== Epb42 (Protein 4.2), Mus musculus ==

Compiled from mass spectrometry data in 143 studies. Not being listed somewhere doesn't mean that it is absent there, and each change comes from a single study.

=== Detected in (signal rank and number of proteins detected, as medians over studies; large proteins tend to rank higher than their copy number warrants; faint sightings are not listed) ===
• reticulocytes  no. 50 of 2000 (1 study)
• blood basophils  no. 350 of 3700 (1 study)
• right atrium  no. 860 of 5500 (1 study)
• fetal liver HSPCs  no. 720 of 3800 (1 study)
• bone marrow  no. 850 of 4400 (4 studies, 400 to 1200)
• thoracic aorta  no. 1200 of 7900 (1 study)
• blood plasma  no. 490 of 1400 (3 studies, 180 to 690)
• left atrium  no. 1000 of 5500 (1 study)
• spleen  no. 1400 of 7000 (10 studies, middle half 1000 to 1500)
• preosteoclasts  no. 1200 of 5600 (1 study)
• aorta  no. 1200 of 4200 (2 studies, 760 to 1600)
• pelvis  no. 1500 of 6100 (1 study)
• cardiomyocytes  no. 1400 of 5500 (1 study)
• gonadal adipose tissue  no. 1600 of 6400 (1 study)
• lung  no. 1500 of 5700 (16 studies, middle half 930 to 2000)
• adipose tissue  no. 1600 of 6500 (1 study)
• calvaria  no. 1400 of 4600 (1 study)
• femur  no. 1600 of 6200 (1 study)
• blood myeloid cells  no. 1600 of 6000 (1 study)
• tendon  no. 1300 of 3600 (1 study)
• forearm bone  no. 1900 of 6400 (1 study)
• heart left ventricle  no. 1700 of 5100 (2 studies, 960 to 2400)
• synovial fluid cells  no. 1300 of 3100 (1 study)
• right ventricle  no. 1800 of 4900 (3 studies, 610 to 3100)
• heart  no. 1700 of 4100 (17 studies, middle half 1200 to 2400)
• muscle  no. 1600 of 3500 (1 study)
• lineage-negative bone marrow cells  no. 1800 of 4000 (1 study)
• cerebral microvessels  no. 1500 of 2300 (1 study)
• diaphragm  no. 2400 of 6100 (1 study)
• neuroblastoma tumor  no. 2900 of 8200 (2 studies, 1500 to 4200)
• left ventricle  no. 2300 of 4800 (5 studies, 720 to 3000)
• pancreas  no. 2900 of 7900 (1 study)
• subcutaneous white adipose tissue  no. 2600 of 5900 (2 studies, 1600 to 3600)
• sperm  no. 2300 of 4600 (2 studies, 1900 to 2700)
• brown adipose tissue  no. 2500 of 5300 (6 studies, 1800 to 3800)
• sciatic nerve  no. 2900 of 7000 (3 studies, 2800 to 3400)
• kidney  no. 2700 of 5800 (13 studies, middle half 1600 to 3300)
• somites  no. 3300 of 7500 (1 study)
• brain  no. 3300 of 7400 (7 studies, 2300 to 5600)
• anterior presomitic mesoderm  no. 3400 of 7500 (1 study)
• epididymal white adipose tissue  no. 2800 of 4800 (3 studies, 2600 to 3200)
• visceral adipose tissue  no. 3700 of 8700 (1 study)
• posterior presomitic mesoderm  no. 3500 of 7400 (1 study)
• liver  no. 3100 of 5700 (35 studies, middle half 2600 to 3400)
• hypothalamus  no. 3300 of 6300 (3 studies, 1900 to 3600)
• thymus  no. 3900 of 7900 (2 studies, 3400 to 4300)
• subcutaneous adipose tissue  no. 4100 of 8700 (1 study)
• soleus muscle  no. 3100 of 4600 (2 studies, 3000 to 3200)
• microglia  no. 3900 of 7000 (1 study)
• dorsal root ganglion  no. 4500 of 7900 (3 studies, 1600 to 5200)
• stomach  no. 4700 of 7100 (1 study)
• cerebral cortex  no. 5200 of 8600 (1 study)
• mammary xenograft tumor (Homo sapiens with Mus musculus)  no. 5700 of 8300 (1 study)

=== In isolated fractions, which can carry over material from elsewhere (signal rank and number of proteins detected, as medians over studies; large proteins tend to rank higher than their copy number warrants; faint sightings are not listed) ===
• spleen, integral membranes  no. 84 of 2200 (1 study)
• lung, integral membranes  no. 87 of 2200 (1 study)
• heart, integral membranes  no. 120 of 1100 (1 study)
• T cells, extracellular vesicles  no. 140 of 620 (1 study)
• heart, mitochondria  no. 350 of 2500 (2 studies, 90 to 610)
• blood plasma, extracellular vesicles  no. 240 of 1100 (2 studies, 160 to 310)
• heart, membranes  no. 660 of 4900 (1 study)
• brown adipose tissue, mitochondria  no. 750 of 4300 (1 study)
• kidney, extracted fraction  no. 590 of 2300 (1 study)
• lung, nuclear extract  no. 1900 of 7400 (1 study)

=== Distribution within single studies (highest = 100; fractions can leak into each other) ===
• right atrium 100, left atrium 82, right ventricle 33, left ventricle 22
• lung 100, kidney 1, spleen 1
• kidney 100, liver 78, brain 40
• spleen 100, bone marrow 84, lung 57, heart 37, down to small intestine 3
• sciatic nerve 100, dorsal root ganglion 58, paw skin 37, dorsal spinal cord 21

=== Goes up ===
• Rbm20 P635L knock-in vs wild type, in NP-40 soluble fraction of left ventricles of 14-17 week old mice: 1.4x (n=6)
• long-acting glucagon analogue vs vehicle, chow diet, in liver of mice: 1.6x (n=4)

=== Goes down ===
• 4 weeks high-fat diet then 4 weeks chow vs 8 weeks regular chow, in epididymal visceral white adipose tissue of mice: 3.4x (n=5)
• medium from Atg7 knockout adipocytes vs medium from wild type adipocytes, both on high-fat diet, in medium conditioned for 24 h by gonadal white adipose tissue adipocytes from high-fat-diet-fed mice: 4.4x (n=4)
• heterozygous Chchd10 mutant knock-in vs wild type, in heart tissue of mice: 1.4x (n=4)
• Pkd1nl/nl vs wild type, in extracted fraction of kidneys from mice: 3.9x (n=4)
• hepatocyte Tsc1 knockout vs wild type, in livers of adult female mice after 24 h fasting: 1.7x (n=4)
• hepatocyte Tsc1 knockout with RagA GTP vs wild type, in livers of adult female mice after 24 h fasting: 2.9x (n=4)
• bleomycin-induced fibrosis at day 28 vs healthy day 0, in lung tissue of mice: 1.9x (n=4)

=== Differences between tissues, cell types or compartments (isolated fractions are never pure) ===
• kidney vs brain, in Mus musculus: 1.5x higher (n=2)
• kidney vs brain, in Mus musculus: 2.5x higher (n=2)
• left atrium vs left ventricle, in heart tissue of mice: 3.6x higher (n=3)
• liver vs brain, in Mus musculus: 1.9x higher (n=2)
• lung vs kidney, in Mus musculus: 62x higher (n=3)
• lung vs liver, ZT7, in Mus musculus nuclear extract: 8.9x higher (n=3)
• lung vs liver, ZT10, in Mus musculus nuclear extract: 7.4x higher (n=3)
• nucleus vs whole cell input, in mouse neural stem cells: 2x higher (n=4)
• right atrium vs right ventricle, in heart tissue of mice: 3x higher (n=3)
• tendon vs muscle-tendon junction, in soleus muscle of mice, dissected into parts: quantified only in tendon (n=4)